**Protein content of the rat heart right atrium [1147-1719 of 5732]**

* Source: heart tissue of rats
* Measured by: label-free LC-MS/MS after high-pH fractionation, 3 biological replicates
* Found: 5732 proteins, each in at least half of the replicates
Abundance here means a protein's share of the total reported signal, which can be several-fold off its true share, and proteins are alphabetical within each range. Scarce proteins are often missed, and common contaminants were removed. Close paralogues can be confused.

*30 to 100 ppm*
symbol,name
"""SEPT10""",septin 9
"""SEPT9""",septin 8
A2m,Alpha-2-macroglobulin
Abcb7,"ATP-binding cassette, subfamily B (MDR/TAP), member 7"
Abcb8,Mitochondrial potassium channel ATP-binding subunit
Abcc9,"ATP-binding cassette, subfamily C (CFTR/MRP), member 9"
Abce1,"ATP-binding cassette, subfamily E (OABP), member 1"
Abcf1,"ATP-binding cassette, subfamily F (GCN20), member 1"
Abhd11,abhydrolase domain containing 11
Abhd14b,Putative protein-lysine deacylase ABHD14B
Abracl,ABRA C-terminal like
Acaa1b,acetyl-CoA acyltransferase 1
Acly,ATP citrate lyase
Acox1,Peroxisomal acyl-coenzyme A oxidase 1
Acp1,Low molecular weight phosphotyrosine protein phosphatase
Acp6,"acid phosphatase 6, lysophosphatidic"
Acss2,acyl-CoA synthetase short-chain family member 2
Actr1b,"ARP1 actin-related protein 1 homolog B, centractin beta (yeast)"
Acyp1,"acylphosphatase 1, erythrocyte (common) type"
Adk,adenosine kinase
Ago2,argonaute RISC catalytic component 2
Agpat4,1-acyl-sn-glycerol-3-phosphate acyltransferase delta
Agrn,agrin
Akap1,A kinase (PRKA) anchor protein 1
Akap12,A-kinase anchor protein 12
Akap6,A kinase (PRKA) anchor protein 6
Akap9,A kinase (PRKA) anchor protein 9
Akr1c9,3-alpha-hydroxysteroid dehydrogenase
Alad,Delta-aminolevulinic acid dehydratase
Alcam,activated leukocyte cell adhesion molecule
Aldh16a1,"aldehyde dehydrogenase 16 family, member A1"
Aldh3a1,"aldehyde dehydrogenase 3 family, member A1"
Alpk3,alpha-kinase 3
Ankrd1,ankyrin repeat domain 1
Anxa7,annexin A7
Ap1b1,"adaptor-related protein complex 1, beta 1 subunit"
Ap1m1,"adaptor-related protein complex 1, mu 1 subunit"
Ap3b1,"adaptor-related protein complex 3, beta 1 subunit"
Ap3d1,"adaptor-related protein complex 3, delta 1 subunit"
Apaf1,Apoptotic protease-activating factor 1
Apob,apolipoprotein B
Apoc2,Apolipoprotein C-II
Arhgdib,"Rho, GDP dissociation inhibitor (GDI) beta"
Arl3,ADP-ribosylation factor-like 3
Arl8b,ADP-ribosylation factor-like 8B
Armc1,armadillo repeat containing 1
Armt1,Damage-control phosphatase ARMT1
Arpc1a,"actin related protein 2/3 complex, subunit 1A"
Arpc1b,"actin related protein 2/3 complex, subunit 1B"
Arpc3,"actin related protein 2/3 complex, subunit 3"
Arpc4,"actin related protein 2/3 complex, subunit 4"
Asmtl,acetylserotonin O-methyltransferase-like
Atad3a,ATPase family AAA domain-containing protein 3A
Atl2,atlastin GTPase 2
Atl3,atlastin GTPase 3
Atox1,antioxidant 1 copper chaperone
Atp1b4,"ATPase, (Na+)/K+ transporting, beta 4 polypeptide"
Atp2b1,"ATPase, Ca++ transporting, plasma membrane 1"
Atp5g1,"ATP synthase, H+ transporting, mitochondrial Fo complex, subunit C1 (subunit 9)"
Atp5mpl,"ATP synthase subunit ATP5MPL, mitochondrial"
Atp6v1c1,V-type proton ATPase subunit C 1
Atp6v1e1,"ATPase, H+ transporting, lysosomal V1 subunit E1"
Atp6v1h,"ATPase, H+ transporting, lysosomal V1 subunit H"
Atxn10,ataxin 10
B2m,Beta-2-microglobulin
Bag2,Bcl2-associated athanogene 2
Bag6,BCL2-associated athanogene 6
Banf1,Barrier-to-autointegration factor
Bcap31,B-cell receptor-associated protein 31
Bckdk,branched chain ketoacid dehydrogenase kinase
Bcl2l13,BCL2-like 13 (apoptosis facilitator)
Bcs1l,BC1 (ubiquinol-cytochrome c reductase) synthesis-like
Bdh1,"3-hydroxybutyrate dehydrogenase, type 1"
Bgn,biglycan
Bicd2,bicaudal D homolog 2 (Drosophila)
Bola1,bolA family member 1
Btf3l4,basic transcription factor 3-like 4
Cab39,calcium binding protein 39
Cacna2d2,"calcium channel, voltage-dependent, alpha 2/delta subunit 2"
Cacybp,Calcyclin-binding protein
Cad,"carbamoyl-phosphate synthetase 2, aspartate transcarbamylase, and dihydroorotase"
Cald1,caldesmon 1
Camk2g,Calcium/calmodulin-dependent protein kinase type II subunit gamma
Capg,"capping protein (actin filament), gelsolin-like"
Capn1,"calpain 1, (mu/I) large subunit"
Capns1,calpain small subunit 1-like
Caprin1,cell cycle associated protein 1
Capzb,"capping protein (actin filament) muscle Z-line, beta"
Car3,carbonic anhydrase 3
Carhsp1,Calcium-regulated heat stable protein 1
Ccdc22,Coiled-coil domain-containing protein 22
Ccdc51,coiled-coil domain containing 51
Cd34,CD34 molecule
Cd59,CD59 glycoprotein
Cd81,Cd81 molecule
Cd99,CD99 molecule
Cds2,CDP-diacylglycerol synthase (phosphatidate cytidylyltransferase) 2
Cep192,SEH1-like (S. cerevisiae
Chd4,chromodomain helicase DNA binding protein 4
Chordc1,cysteine and histidine-rich domain (CHORD)-containing 1
Clic5,chloride intracellular channel 5
Clint1,clathrin interactor 1
Clip1,CAP-Gly domain-containing linker protein 1
Clpb,ClpB caseinolytic peptidase B homolog (E. coli)
Clpp,caseinolytic mitochondrial matrix peptidase proteolytic subunit
Clpx,"ATP-dependent clpX-like chaperone, mitochondrial"
Clta,Clathrin light chain A
Cmpk1,cytidine monophosphate (UMP-CMP) kinase 1
Cnbp,"CCHC-type zinc finger, nucleic acid binding protein"
Cnpy2,canopy FGF signaling regulator 2
Col6a6,"collagen, type VI, alpha 6"
Copb2,"coatomer protein complex, subunit beta 2 (beta prime)"
Copg2,"coatomer protein complex, subunit gamma 2"
Cops6,COP9 signalosome subunit 6
Cops7a,COP9 signalosome subunit 7A
Coro1a,Coronin-1A
Cox17,COX17 cytochrome c oxidase copper chaperone
Cox7a2l,cytochrome c oxidase subunit VIIa polypeptide 2 like
Cox7b,cytochrome c oxidase subunit VIIb
Cpd,carboxypeptidase D
Cpne3,copine III
Cryl1,Lambda-crystallin homolog
Cryz,Quinone oxidoreductase
Cspg4,chondroitin sulfate proteoglycan 4
Cst3,cystatin C
Cstf2t,"cleavage stimulation factor, 3 pre-RNA, subunit 2, 64kDa, tau variant"
Ctnna3,"catenin (cadherin associated protein), alpha 3"
Ctps1,CTP synthase 1
Ctsa,cathepsin A
Cttn,cortactin
Cul3,cullin 3
Cyb5r1,cytochrome b5 reductase 1
Cyfip1,cytoplasmic FMR1 interacting protein 1
Cygb,Cytoglobin
Czib,CXXC motif containing zinc binding protein
D2hgdh,D-2-hydroxyglutarate dehydrogenase
Dbnl,Drebrin-like protein
Dcps,"decapping enzyme, scavenger"
Dctn3,dynactin 3
Ddx17,DEAD (Asp-Glu-Ala-Asp) box helicase 17
Ddx6,DEAD (Asp-Glu-Ala-Asp) box helicase 6
Dguok,deoxyguanosine kinase
Dhrs11,dehydrogenase/reductase (SDR family) member 11
Dhx15,putative pre-mRNA-splicing factor ATP-dependent RNA helicase DHX15-like
Dlg1,"discs, large homolog 1 (Drosophila)"
Dnaja1,DnaJ homolog subfamily A member 1
Dnaja3,"DnaJ (Hsp40) homolog, subfamily A, member 3"
Dnajb4,"DnaJ (Hsp40) homolog, subfamily B, member 4"
Dnajc8,DnaJ homolog subfamily C member 8
Dpp4,dipeptidylpeptidase 4
Dpp7,Dipeptidyl peptidase 2
Dync1i2,dynein cytoplasmic 1 intermediate chain 2
Dync1li2,Cytoplasmic dynein 1 light intermediate chain 2
Dynlrb1,dynein light chain roadblock-type 1
Ecm1,extracellular matrix protein 1
Efhd2,EF-hand domain-containing protein D2
Eftud2,elongation factor Tu GTP binding domain containing 2
Eif1,eukaryotic translation initiation factor 1
Eif2s2,"eukaryotic translation initiation factor 2, subunit 2 beta"
Eif3d,Eukaryotic translation initiation factor 3 subunit D
Eif3el1,"eukaryotic translation initiation factor 3, subunit E"
Eif3g,"eukaryotic translation initiation factor 3, subunit G"
Eif3i,"eukaryotic translation initiation factor 3, subunit I"
Eif3l,"eukaryotic translation initiation factor 3, subunit L"
Eif4a3,Eukaryotic initiation factor 4A-III
Eif4g2,"eukaryotic translation initiation factor 4, gamma 2"
Eif4h,eukaryotic translation initiation factor 4H
Eif5b,eukaryotic translation initiation factor 5B
Elavl1,ELAV-like protein 1
Emc1,ER membrane protein complex subunit 1
Eml1,echinoderm microtubule associated protein like 1
Eno2,"enolase 2, gamma, neuronal"
Enpep,glutamyl aminopeptidase
ENSRNOG00000042051,Glyceraldehyde-3-phosphate dehydrogenase
ENSRNOG00000046585,Protein Chmp4b
ENSRNOG00000049304,
ENSRNOG00000049466,Ig gamma-1 chain C region
ENSRNOG00000050436,myosin light polypeptide 6-like
Epb41l1,erythrocyte membrane protein band 4.1-like 1
Epb41l3,erythrocyte membrane protein band 4.1-like 3
Epb42,erythrocyte membrane protein band 4.2
Epdr1,ependymin related 1
Ephx1,Epoxide hydrolase 1
Epm2aip1,EPM2A (laforin) interacting protein 1
Eps15l1,epidermal growth factor receptor pathway substrate 15-like 1
Erap1,endoplasmic reticulum aminopeptidase 1
Ero1a,ERO1-like (S. cerevisiae)
Ethe1,ethylmalonic encephalopathy 1
F12,coagulation factor XII (Hageman factor)
F9,coagulation factor IX
Fahd1,"Oxaloacetate tautomerase FAHD1, mitochondrial"
Fam210a,Protein FAM210A
Fam49b,"family with sequence similarity 49, member B"
Farsa,Phenylalanine--tRNA ligase alpha subunit
Fasn,Fatty acid synthase
Fbln1,fibulin 1
Fermt3,fermitin family member 3
Flad1,flavin adenine dinucleotide synthetase 1
Flot2,flotillin 2
Fnbp1,formin binding protein 1
Fndc10,Fibronectin type III domain-containing protein 10
Fry,furry homolog (Drosophila)
Fth1,"ferritin, heavy polypeptide 1"
Fubp1,far upstream element (FUSE) binding protein 1
Fus,fused in sarcoma RNA binding protein
G3bp2,GTPase activating protein (SH3 domain) binding protein 2
G6pd,glucose-6-phosphate dehydrogenase
Gbp2,"guanylate binding protein 2, interferon-inducible"
Gclm,Glutamate--cysteine ligase regulatory subunit
Get3,ATPase Get3
Gimap4,"GTPase, IMAP family member 4"
Glrx5,glutaredoxin 5
Gls,glutaminase
Gmds,"GDP-mannose 4, 6-dehydratase"
Gmfb,"glia maturation factor, beta"
Gmppb,GDP-mannose pyrophosphorylase B
Gmps,guanine monphosphate synthase
Gnpnat1,glucosamine-phosphate N-acetyltransferase 1
Golga4,golgin A4
Gorasp2,golgi reassembly stacking protein 2
Gpc1,glypican 1
Gpd2,"glycerol-3-phosphate dehydrogenase 2, mitochondrial"
Gps1,G protein pathway suppressor 1
Gpx6,glutathione peroxidase 6
Grb2,growth factor receptor bound protein 2
Gsk3b,glycogen synthase kinase 3 beta
Gss,Glutathione synthetase
Gstm1,glutathione S-transferase mu 1
Gstz1,glutathione S-transferase zeta 1
Hagh,hydroxyacyl glutathione hydrolase
Hbq1b,"hemoglobin, theta 1"
Hbs1l,HBS1-like protein
Hddc3,HD domain containing 3
Hectd1,HECT domain containing E3 ubiquitin protein ligase 1
Hgs,hepatocyte growth factor-regulated tyrosine kinase substrate
Hip1,huntingtin interacting protein 1
Hmgb2,High mobility group protein B2
Hmgcl,3-hydroxymethyl-3-methylglutaryl-CoA lyase
Hmgn2,hypothetical protein LOC100360316
Hmgn5,high mobility group nucleosome binding domain 5
Hmox2,Heme oxygenase 2
Hnrnpa3,heterogeneous nuclear ribonucleoprotein A3
Hnrnpf,Heterogeneous nuclear ribonucleoprotein F
Hras,Harvey rat sarcoma virus oncogene
Hspb8,Heat shock protein beta-8
Hyi,hydroxypyruvate isomerase
Iah1,isoamyl acetate-hydrolyzing esterase 1 homolog (S. cerevisiae)
Iba57,"IBA57, iron-sulfur cluster assembly homolog (S. cerevisiae)"
Ikbkap,"inhibitor of kappa light polypeptide gene enhancer in B-cells, kinase complex-associated protein"
Ilf3,interleukin enhancer binding factor 3
Inppl1,"Phosphatidylinositol 3,4,5-trisphosphate 5-phosphatase 2"
Ipo7,importin 7
Ipo9,importin 9
Isca2,iron-sulfur cluster assembly 2
Isoc2b,isochorismatase domain containing 2b
Itga1,"integrin, alpha 1"
Itga6,"integrin, alpha 6"
Itgb1bp2,integrin beta 1 binding protein 2
Itgb3,Integrin beta-3
Itpa,inosine triphosphatase (nucleoside triphosphate pyrophosphatase)
Kank2,KN motif and ankyrin repeat domain-containing protein 2
Khdrbs1,"KH domain-containing, RNA-binding, signal transduction-associated protein 1"
Klc1,Kinesin light chain 1
Klhl31,kelch-like family member 31
Klkb1,"kallikrein B, plasma 1"
Kpna4,karyopherin alpha 4 (importin alpha 3)
Krt19,"Keratin, type I cytoskeletal 19"
Kyat1,"cysteine conjugate-beta lyase, cytoplasmic"
Kyat3,cysteine conjugate-beta lyase 2
Lactb2,"lactamase, beta 2"
Lamp1,lysosomal-associated membrane protein 1
Lars,leucyl-tRNA synthetase
Lasp1,LIM and SH3 domain protein 1
Ldhd,lactate dehydrogenase D
Limch1,LIM and calponin homology domains 1
Lman2,"lectin, mannose-binding 2"
Lmcd1,LIM and cysteine-rich domains 1
Lmnb2,lamin B2
LOC652956,Uncharacterized protein
LOC683007,"melanoma inhibitory activity family, member 3"
LOC688948,ribosomal protein S26
Loxl1,lysyl oxidase-like 1
Lrba,"LPS-responsive vesicle trafficking, beach and anchor containing"
Lrrc47,leucine rich repeat containing 47
Ltbp4,latent transforming growth factor beta binding protein 4
Lypla1,lysophospholipase I
Man2c1,"mannosidase, alpha, class 2C, member 1"
Maob,Amine oxidase [flavin-containing] B
Map1lc3a,Microtubule-associated protein 1 light chain 3 alpha
Map2k1,mitogen activated protein kinase kinase 1
Map7d1,MAP7 domain containing 1
Mapk14,mitogen activated protein kinase 14
Mapk3,mitogen activated protein kinase 3
Mapkapk2,mitogen-activated protein kinase-activated protein kinase 2
Mapre1,"microtubule-associated protein, RP/EB family, member 1"
Mapre3,Microtubule-associated protein RP/EB family member 3
Mat2a,rCG56483-like
Mbnl1,muscleblind-like splicing regulator 1
Mcts1,Malignant T-cell-amplified sequence 1
Mdp1,magnesium-dependent phosphatase 1
Me1,"malic enzyme 1, NADP(+)-dependent, cytosolic"
Memo1,Protein MEMO1
Metap1,methionyl aminopeptidase 1
Mfap5,microfibrillar associated protein 5
Mfge8,milk fat globule-EGF factor 8 protein
MGC94207,similar to RIKEN cDNA C030006K11
Mgll,Monoglyceride lipase
Minos1,mitochondrial inner membrane organizing system 1
Mipep,mitochondrial intermediate peptidase
Mlec,Malectin
Mon2,MON2 homolog (S. cerevisiae)
Mpi,Mannose-6-phosphate isomerase
Mri1,Methylthioribose-1-phosphate isomerase
Mrps27,mitochondrial ribosomal protein S27
Msi2,musashi RNA-binding protein 2
Mt-atp8,ATP synthase F(0) complex subunit 8
Mthfd1l,methylenetetrahydrofolate dehydrogenase (NADP+ dependent) 1-like
Mtpn,myotrophin
Mtx2,metaxin 2
Myh9l1,myosin-9-like
Myl10,"myosin, light chain 10, regulatory"
Myoz2,myozenin 2
Naa15,"N(alpha)-acetyltransferase 15, NatA auxiliary subunit"
Nae1,NEDD8 activating enzyme E1 subunit 1
Nap1l1,nucleosome assembly protein 1-like 1
Napa,"N-ethylmaleimide-sensitive factor attachment protein, alpha"
Naxd,carbohydrate kinase domain containing
Nbea,neurobeachin
Nceh1,Neutral cholesterol ester hydrolase 1
Ndufab1,"similar to Acyl carrier protein, mitochondrial precursor (ACP) (NADH-ubiquinone oxidoreductase 9.6 kDa subunit) (CI-SDAP)"
Ndufaf4,"NADH dehydrogenase (ubiquinone) complex I, assembly factor 4"
Ndufb6,"NADH dehydrogenase (ubiquinone) 1 beta subcomplex, 6"
Ndufv3,"NADH dehydrogenase [ubiquinone] flavoprotein 3, mitochondrial"
Ndufv3,NADH dehydrogenase (ubiquinone) flavoprotein 3
Nfu1,NFU1 iron-sulfur cluster scaffold
Nhlrc2,NHL repeat containing 2
Nid2,Nidogen-2
Nln,neurolysin (metallopeptidase M3 family)
Nlrx1,NLR family member X1
Nme1,NME/NM23 nucleoside diphosphate kinase 1
Nmt1,Glycylpeptide N-tetradecanoyltransferase 1
Nomo1,nodal modulator 1
Npepl1,aminopeptidase-like 1
Nploc4,nuclear protein localization 4 homolog (S. cerevisiae)
Npr3,natriuretic peptide receptor 3
Nrdc,nardilysin 1
Nsf,N-ethylmaleimide-sensitive factor
Nt5e,"5 nucleotidase, ecto"
Nudt2,Bis(5'-nucleosyl)-tetraphosphatase [asymmetrical]
Nudt4,nudix (nucleoside diphosphate linked moiety X)-type motif 4
Nudt8,nudix (nucleoside diphosphate linked moiety X)-type motif 8
Nup98,Nuclear pore complex protein Nup98-Nup96
Obsl1,Obscurin-like protein 1
Ogn,mimecan-like
Ogt,O-linked N-acetylglucosamine (GlcNAc) transferase
Optn,optineurin
Osbp,oxysterol binding protein
Oxnad1,oxidoreductase NAD-binding domain containing 1
Oxr1,oxidation resistance 1
Oxsr1,oxidative-stress responsive 1
Palm,Paralemmin-1
Pam16,presequence translocase-associated motor 16 homolog (S. cerevisiae)
Parvb,"parvin, beta"
Pcyox1,prenylcysteine oxidase 1
Pcyt1a,Choline-phosphate cytidylyltransferase A
Pde5a,"phosphodiesterase 5A, cGMP-specific"
Pdlim4,PDZ and LIM domain 4
Pdxp,"pyridoxal (pyridoxine, vitamin B6) phosphatase"
Pecr,peroxisomal trans-2-enoyl-CoA reductase
Pfdn1,prefoldin subunit 1
Pgm3,phosphoglucomutase 3
Pgrmc2,Membrane-associated progesterone receptor component 2
Phka1,"phosphorylase kinase, alpha 1"
Phkb,"phosphorylase kinase, beta"
Phldb1,"pleckstrin homology-like domain, family B, member 1"
Phyh,"Phytanoyl-CoA dioxygenase, peroxisomal"
Picalm,phosphatidylinositol binding clathrin assembly protein
Pin1,similar to PIN1-like protein
Pitpnb,Phosphatidylinositol transfer protein beta isoform
Pkp2,Plakophilin-2
Plcb4,"phospholipase C, beta 4"
Plcd1,"phospholipase C, delta 1"
Plin3,perilipin 3
Pls3,plastin 3
Plxnb2,plexin B2
Pnpo,Pyridoxine-5'-phosphate oxidase
Podxl,podocalyxin-like
Por,P450 (cytochrome) oxidoreductase
Ppl,periplakin
Ppm1b,"protein phosphatase, Mg2+/Mn2+ dependent, 1B"
Ppm1f,Protein phosphatase 1F
Ppp1r12a,"protein phosphatase 1, regulatory subunit 12A"
Ppp1r12c,"protein phosphatase 1, regulatory subunit 12C"
Ppp1r13l,"protein phosphatase 1, regulatory subunit 13 like"
Ppp1r3d,"protein phosphatase 1, regulatory subunit 3D"
Ppp2r5a,"protein phosphatase 2, regulatory subunit B, alpha"
Ppp3ca,Protein phosphatase 3 catalytic subunit alpha
Ppp3r1,"protein phosphatase 3, regulatory subunit B, alpha"
Ppp5c,Serine/threonine-protein phosphatase 5
Ppp6r3,"protein phosphatase 6, regulatory subunit 3"
Prepl,prolyl endopeptidase-like
Prkab1,5'-AMP-activated protein kinase subunit beta-1
Prkag1,"protein kinase, AMP-activated, gamma 1 non-catalytic subunit"
Prmt1,protein arginine methyltransferase 1
Prob1,proline rich basic protein 1
Prodh1,proline dehydrogenase (oxidase) 1
Prpf19,pre-mRNA processing factor 19
Prpf8,pre-mRNA processing factor 8
Prph,peripherin
Prpsap2,Phosphoribosyl pyrophosphate synthase-associated protein 2
Prune1,Exopolyphosphatase PRUNE1
Psmb7,"proteasome (prosome, macropain) subunit, beta type 7"
Psme4,"proteasome (prosome, macropain) activator subunit 4"
Ptcd3,Pentatricopeptide repeat domain 3
Ptgis,prostaglandin I2 (prostacyclin) synthase
Ptma,prothymosin alpha
Ptpa,"protein phosphatase 2A activator, regulatory subunit 4"
Purb,purine rich element binding protein B
Rab11fip5,RAB11 family interacting protein 5 (class I)
Rab18,"RAB18, member RAS oncogene family"
Rab21,Ras-related protein Rab-21
Rabggta,"Rab geranylgeranyltransferase, alpha subunit"
Rac1,ras-related C3 botulinum toxin substrate 1
Rala,v-ral simian leukemia viral oncogene homolog A (ras related)
Ranbp1,similar to hypothetical protein A
Rap2c,"RAP2C, member of RAS oncogene family"
Rbbp7,Histone-binding protein RBBP7
Rbmx,"RNA binding motif protein, X-linked"
Rbp4,Retinol-binding protein 4
Rbpms,RNA-binding protein with multiple splicing
Rcn1,"reticulocalbin 1, EF-hand calcium binding domain"
Rdx,radixin
Retsat,"retinol saturase (all trans retinol 13,14 reductase)"
RGD1304704,similar to Hypothetical protein CGI-99
RGD1560633,similar to 60S ribosomal protein L27a
RGD1561252,similar to Ubiquitin carboxyl-terminal hydrolase isozyme L3 (Ubiquitin thiolesterase L3)
RGD1564420,similar to Hypothetical protein MGC31278
Rgs6,regulator of G-protein signaling 6
Rhot1,ras homolog family member T1
Rnf25,ring finger protein 25
Rnpep,arginyl aminopeptidase (aminopeptidase B)
Rock1,Rho-associated coiled-coil containing protein kinase 1
Rpl21,similar to ribosomal protein L21
Rpl22,ribosomal protein L22
Rpl24,Large ribosomal subunit protein eL24
Rpl26,ribosomal protein L26
Rpl28,ribosomal protein L28-like
Rpl31,Large ribosomal subunit protein eL31
Rpl35,ribosomal protein L35
Rpl37a,ribosomal protein L37a
Rpl9,Large ribosomal subunit protein uL6
Rps14,ribosomal protein S14
Rps17,Small ribosomal subunit protein eS17
Rps23,ribosomal protein S23
Rps24,ribosomal protein S24-like
Rps25,ribosomal protein s25
Rps6ka3,ribosomal protein S6 kinase polypeptide 3
Rras2,related RAS viral (r-ras) oncogene homolog 2
Rsu1,Ras suppressor protein 1
RT1-CE16,"RT1 class I, locus CE16"
Rtcd1,RNA terminal phosphate cyclase domain 1
Ruvbl1,RuvB-like AAA ATPase 1
S100a1,S100 calcium binding protein A1
S100a10,S100 calcium binding protein A10
Sarnp,SAP domain-containing ribonucleoprotein
Sars2,"seryl-tRNA synthetase 2, mitochondrial"
Sbk2,Serine/threonine-protein kinase SBK2
Scamp3,secretory carrier membrane protein 3
Scpep1,serine carboxypeptidase 1
Sdhc,"succinate dehydrogenase complex, subunit C, integral membrane protein"
Sec13,SEC13 homolog (S. cerevisiae)
Sec23ip,SEC23 interacting protein
Sec24c,SEC24 family member C
Sec24d,SEC24 family member D
Sf3a1,"splicing factor 3a, subunit 1"
Sf3b1,"splicing factor 3b, subunit 1"
Sf3b2,"splicing factor 3b, subunit 2"
Sf3b3,"splicing factor 3b, subunit 3"
Sgcd,"sarcoglycan, delta (dystrophin-associated glycoprotein)"
Sh3bgr,SH3 domain binding glutamate-rich protein
Sh3glb2,SH3-domain GRB2-like endophilin B2
Sirt5,"NAD-dependent protein deacylase sirtuin-5, mitochondrial"
Skp1,S-phase kinase-associated protein 1
Slc12a7,"solute carrier family 12 (potassium/chloride transporter), member 7"
Slc16a1,Monocarboxylate transporter 1
Slc9a3r2,"solute carrier family 9, subfamily A (NHE3, cation proton antiporter 3), member 3 regulator 2"
Slirp,SRA stem-loop interacting RNA binding protein
Slk,STE20-like kinase
Smarcc2,"SWI/SNF related, matrix associated, actin dependent regulator of chromatin, subfamily c, member 2"
Smc1a,structural maintenance of chromosomes 1A
Snrpd1,small nuclear ribonucleoprotein D1
Snrpd2,small nuclear ribonucleoprotein D2 polypeptide
Snx5,sorting nexin 5
Spag9,sperm associated antigen 9
Spg7,spastic paraplegia 7 homolog (human)
Spr,Sepiapterin reductase
Spryd4,SPRY domain-containing protein 4
Spryd7,SPRY domain-containing protein 7
Srsf1,serine/arginine-rich splicing factor 1
Srsf3,serine/arginine-rich splicing factor 3-like
Srsf4,serine/arginine-rich splicing factor 4
Srsf7,serine/arginine-rich splicing factor 7
Ssb,Sjogren syndrome antigen B
Ssbp1,"single-stranded DNA binding protein 1, mitochondrial"
Stat5b,signal transducer and activator of transcription 5B
Stk39,serine threonine kinase 39
Stom,stomatin
Stoml2,"Stomatin-like protein 2, mitochondrial"
Strn3,"striatin, calmodulin binding protein 3"
Stub1,E3 ubiquitin-protein ligase CHIP
Stxbp1,Syntaxin-binding protein 1
Sugt1,"SGT1, suppressor of G2 allele of SKP1 (S. cerevisiae)"
Sumo2,Small ubiquitin-related modifier 2
Sumo3,small ubiquitin-like modifier 3
Supt5h,suppressor of Ty 5 homolog (S. cerevisiae)
Svil,supervillin
Sync,"syncoilin, intermediate filament protein"
Syncrip,Heterogeneous nuclear ribonucleoprotein Q
Syt1,Synaptotagmin-1
Tacc2,"transforming, acidic coiled-coil containing protein 2"
Tars1,"Threonine--tRNA ligase 1, cytoplasmic"
Tars2,"threonyl-tRNA synthetase 2, mitochondrial (putative)"
Tbc1d4,"TBC1 domain family, member 4"
Tbca,Tubulin-specific chaperone A
Tecr,Very-long-chain enoyl-CoA reductase
Tecrl,"trans-2,3-enoyl-CoA reductase-like"
Tfg,protein TFG-like
Tfrc,Transferrin receptor protein 1
Tgfb1i1,transforming growth factor beta 1 induced transcript 1
Thnsl2,threonine synthase-like 2 (S. cerevisiae)
Thrap3,Thyroid hormone receptor-associated protein 3
Thumpd1,THUMP domain containing 1
Timm21,Mitochondrial import inner membrane translocase subunit Tim21
Tjp2,tight junction protein 2
Tmed10,transmembrane emp24-like trafficking protein 10 (yeast)
Tmem38a,transmembrane protein 38a
Tmem65,transmembrane protein 65
Tmlhe,"Trimethyllysine dioxygenase, mitochondrial"
Tnni3k,TNNI3 interacting kinase
Tnpo1,transportin 1
Tollip,Toll-interacting protein
Tpd52l1,tumor protein D52-like 1
Tpd52l2,tumor protein D52-like 2
Tpm2,Tropomyosin beta chain
Trim25,tripartite motif-containing 25
Trim54,Tripartite motif-containing protein 54
Trip11,thyroid hormone receptor interactor 11
Trnt1,"CCA tRNA nucleotidyltransferase 1, mitochondrial-like"
Trove2,"TROVE domain family, member 2"
Ttc38,tetratricopeptide repeat domain 38
Txn2,"Thioredoxin, mitochondrial"
Txndc12,thioredoxin domain containing 12 (endoplasmic reticulum)
Txndc17,thioredoxin domain containing 17
Uap1,UDP-N-acteylglucosamine pyrophosphorylase 1
Uap1l1,UDP-N-acteylglucosamine pyrophosphorylase 1-like 1
Uba6,ubiquitin-like modifier activating enzyme 6
Ubap2l,ubiquitin associated protein 2-like
Ube2m,ubiquitin-conjugating enzyme E2M
Ubxn1,UBX domain protein 1
Ufd1l,ubiquitin fusion degradation 1 like (yeast)
Upp1,uridine phosphorylase 1
Use1,unconventional SNARE in the ER 1 homolog (S. cerevisiae)
Usp15,ubiquitin specific peptidase 15
Usp47,ubiquitin specific peptidase 47
Usp7,ubiquitin specific peptidase 7 (herpes virus-associated)
Vcan,versican
Vps13a,vacuolar protein sorting 13 homolog A (S. cerevisiae)
Vps26b,vacuolar protein sorting 26 homolog B (S. pombe)
Vps29,vacuolar protein sorting 29 homolog (S. cerevisiae)
Vps45,Vacuolar protein sorting-associated protein 45
Vwa5a,von Willebrand factor A domain containing 5A
Zadh2,"zinc binding alcohol dehydrogenase, domain containing 2"
Zbed5,"zinc finger, BED-type containing 5"